== LRX5 (Leucine-rich repeat extensin-like protein 5), Arabidopsis thaliana ==

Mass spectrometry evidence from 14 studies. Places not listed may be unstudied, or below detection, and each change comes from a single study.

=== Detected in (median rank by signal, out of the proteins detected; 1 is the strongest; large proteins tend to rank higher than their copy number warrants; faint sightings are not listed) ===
seed; #2100 of 7800 (1 study)
seedling; #3000 of 5000 (5 studies, 780 to 3600)
rosette; #3100 of 4600 (2 studies, 2500 to 3600)

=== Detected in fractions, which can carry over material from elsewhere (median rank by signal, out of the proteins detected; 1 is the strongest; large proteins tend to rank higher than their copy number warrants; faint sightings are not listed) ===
leaf, plasmodesmata; #40 of 150 (1 study)
leaf, cell wall; #650 of 2300 (1 study)

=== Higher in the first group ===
whole seedlings of Arabidopsis thaliana Col-0 grown 3 days in the dark | 48 h white light vs 0 h (etiolated) | 1.5x (n=3)
whole seedlings of Arabidopsis thaliana Col-0 grown 3 days in the dark | 72 h white light vs 0 h (etiolated) | 1.7x (n=3)
whole seedlings of Arabidopsis thaliana Col-0 grown 3 days in the dark | 96 h white light vs 0 h (etiolated) | 2x (n=3)

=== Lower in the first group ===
leaves of Arabidopsis thaliana | amiNAA10 knockdown vs wild type | 1.6x (n=3)
leaves of 28-day-old Arabidopsis thaliana plants | pNHP1 line vs wild type | 1.8x (n=3)
apoplastic cell wall-associated proteins extracted with CaCl2 from rosettes of Arabidopsis thaliana accession Col-0 | cold acclimation vs non-acclimated | 3x (n=4)
Arabidopsis thaliana plants | nitrogen starvation vs control with nitrogen, in atg7 knockout | 3x (n=4)